## Photoaffinity probe CQ73 labelling in human HEK293T cell lysate, captured on neutravidin

CQ31 is a small molecule that selectively activates the CARD8 inflammasome in human cells. To find the proteins it binds, HEK293T cell lysate was incubated with CQ73, a CQ31 analogue carrying a photoreactive diazirine and an alkyne handle. The lysate was irradiated with UV light to crosslink the probe to nearby proteins, the alkyne was clicked to biotin azide, and labelled proteins were captured on neutravidin beads. This page compares probe-treated lysate with lysate that received no probe, so proteins captured only through bead or background binding should not differ.

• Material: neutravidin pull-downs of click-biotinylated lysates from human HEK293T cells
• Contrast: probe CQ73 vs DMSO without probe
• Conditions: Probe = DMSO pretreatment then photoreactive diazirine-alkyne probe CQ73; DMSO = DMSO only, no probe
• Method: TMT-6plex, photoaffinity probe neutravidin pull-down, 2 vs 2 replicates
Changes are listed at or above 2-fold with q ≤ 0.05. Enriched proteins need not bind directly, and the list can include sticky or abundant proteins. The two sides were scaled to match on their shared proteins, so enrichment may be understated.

Of 337 proteins compared, 6 were enriched.

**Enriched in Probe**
gene,protein id,name,factor,consistent replicates
PEPD,P12955,Xaa-Pro dipeptidase,12x,2/2
XPNPEP1,Q9NQW7,Xaa-Pro aminopeptidase 1,11x,2/2
NPEPPS,P55786,Puromycin-sensitive aminopeptidase,2.2x,2/2
VIM,P08670,Vimentin,2.1x,2/2
SF3A1,Q15459,Splicing factor 3A subunit 1,2.1x,2/2
ERH,P84090,Enhancer of rudimentary homolog,2.1x,2/2

The two proline-specific peptidases Xaa-Pro dipeptidase (PEPD) and Xaa-Pro aminopeptidase 1 (XPNPEP1) show by far the strongest enrichment by the probe. The smaller enrichments of the aminopeptidase NPEPPS, vimentin and two nuclear proteins are more typical of nonspecific photo-crosslinking. Labelling was done in lysate rather than in living cells.